Gpr37l1, G-protein coupled receptor 37-like 1 in Mus musculus [Q99JG2]

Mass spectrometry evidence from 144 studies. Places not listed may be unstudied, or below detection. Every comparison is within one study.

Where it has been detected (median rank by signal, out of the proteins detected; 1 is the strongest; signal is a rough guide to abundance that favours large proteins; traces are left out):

• cerebrospinal fluid  #130 of 1500 (6 studies, 21 to 610)
• cerebellum  #730 of 4500 (10 studies, middle half 560 to 1200)
• hypothalamus  #930 of 5000 (8 studies, middle half 870 to 1000)
• cerebral microvessels  #650 of 2300 (1 study)
• medial prefrontal cortex  #780 of 2400 (1 study)
• cortex  #1300 of 5400 (2 studies, 690 to 1900)
• cerebral cortex  #1500 of 5600 (12 studies, middle half 1100 to 2600)
• hippocampus  #1400 of 4800 (32 studies, middle half 1200 to 1700)
• dentate gyrus  #1300 of 3800 (2 studies, 1300 to 1400)
• corpus callosum  #1600 of 5100 (2 studies, 1100 to 2100)
• brain  #1800 of 5800 (33 studies, middle half 1300 to 2500)
• prefrontal cortex  #2100 of 5600 (4 studies, 1600 to 2800)
• spinal cord  #1600 of 3500 (3 studies, 1200 to 1800)
• astrocytes  #2200 of 6200 (1 study)
• ventral tegmental area  #1700 of 3200 (1 study)
• nucleus accumbens  #2200 of 5400 (1 study)
• striatum  #2500 of 6100 (6 studies, 1100 to 3700)
• frontal cortex  #2400 of 5400 (2 studies, 1900 to 3000)
• brain endothelial cells  #2900 of 7200 (1 study)
• microglia  #3200 of 6700 (6 studies, 870 to 6000)
• dorsal root ganglion  #3600 of 7900 (3 studies, 3200 to 5000)
• kidney  #4600 of 11000 (1 study)
• thalamus  #4500 of 8800 (1 study)
• spinal cord macrophages  #4400 of 8400 (1 study)
• sciatic nerve  #4200 of 7100 (2 studies, 4100 to 4200)
• spinal cord stem cell cultures  #5000 of 7700 (1 study)

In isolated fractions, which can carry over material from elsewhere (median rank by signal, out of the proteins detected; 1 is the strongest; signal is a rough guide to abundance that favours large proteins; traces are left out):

• brain, extracellular vesicles  #180 of 2100 (3 studies, 95 to 560)
• cerebellum, synaptic membranes  #270 of 3000 (1 study)
• cerebral cortex, synaptosomes  #770 of 8100 (1 study)
• hippocampus, synaptosomes  #600 of 4000 (4 studies, 390 to 880)
• hippocampus, synaptic membranes  #520 of 2900 (1 study)
• brain, mitochondria  #420 of 1900 (1 study)
• striatum, synaptic membranes  #560 of 2700 (2 studies, 250 to 860)
• prefrontal cortex, synaptic membranes  #680 of 3100 (1 study)
• brain, membranes  #870 of 4300 (2 studies, 720 to 1000)
• brain and spinal cord, myelin  #910 of 4400 (1 study)
• cerebral cortex, cytosol  #1700 of 8200 (1 study)
• hippocampus, cytosol  #2300 of 7800 (1 study)

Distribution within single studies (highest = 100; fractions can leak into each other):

• brain 100, kidney 23, liver 20
• cerebellum 100, hippocampus 47, cerebral cortex 39
• brain 100, liver 44, kidney 33
• brain 100
• dorsal spinal cord 100, dorsal root ganglion 15
• cerebellum 100, tectum 32, striatum 29, hippocampus 27, down to olfactory bulb 14

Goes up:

• brain of C57BL/6J mice; 4 weeks vs 1 week of age: 11x (n=9)
• cultured dorsal root ganglion explants of adult wild-type mice; oxaliplatin (50 uM, 48 h) vs vehicle: 1.6x (n=4)
• cultured dorsal root ganglion explants of adult wild-type mice; oxaliplatin (25 uM, 48 h) vs vehicle: 1.5x (n=4)
• acutely isolated (CD11b MACS) microglia from mice; Cln3Δex7/8 homozygous vs control, at 12 months of age: 1.8x (n=4)

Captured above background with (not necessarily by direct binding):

• streptavidin pull-downs of biotinylated proteins from isolated cortical blood vessels of adult mice with astrocyte-specific AAV expression; astrocyte TurboID endfoot pull-down vs tdTomato control pull-down, both PBS-injected: 2.7x (n=3)
• streptavidin pull-downs of biotinylated proteins from isolated cortical blood vessels of adult mice with astrocyte-specific AAV expression; astrocyte TurboID endfoot pull-down vs tdTomato control pull-down, both LPS-injected: 3.4x (n=3)
• biotinylated proteins captured from hippocampal CA1 pyramidal neurons of mice; PSD95 intrabody-TurboID vs control TurboID, wild-type mice, 1 month: 2.6x (n=4)
• biotinylated proteins captured from hippocampal CA1 pyramidal neurons of mice; PSD95 intrabody-TurboID vs control TurboID, AppNL-G-F mice, 1 month: 2.6x (n=4)
• biotinylated proteins captured from hippocampal CA1 pyramidal neurons of mice; PSD95 intrabody-TurboID vs control TurboID, wild-type mice, 6 months: 2.8x (n=4)

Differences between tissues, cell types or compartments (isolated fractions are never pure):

• Mus musculus; brain capillary fraction vs whole brain lysate: 4.5x lower (n=4)
• Mus musculus; isolated brain endothelial cells vs full brain tissue: 9.4x lower (n=4)
• Mus musculus; cerebellum vs frontal cortex: 3.9x higher (n=8)
• Mus musculus; dorsal spinal cord vs dorsal root ganglia: 6.4x higher (n=6)
• Mus musculus; kidney vs brain: 4.3x lower (n=2)
• Mus musculus; kidney vs brain: 3.1x lower (n=2)
• Mus musculus; liver vs brain: 5.1x lower (n=2)
• Mus musculus; liver vs brain: 2.3x lower (n=2)